# LMAN2 L-type lectin-like domain-containing protein, Cavia porcellus [H0V290]

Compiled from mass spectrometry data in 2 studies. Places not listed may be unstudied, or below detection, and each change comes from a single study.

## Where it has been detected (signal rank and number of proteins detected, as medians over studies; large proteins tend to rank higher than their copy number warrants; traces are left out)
  sclera; no. 740 of 6100 (1 study)
  choroid; no. 1100 of 6700 (1 study)
  cochlea; no. 700 of 1300 (1 study)
  retina; no. 1600 of 6600 (1 study)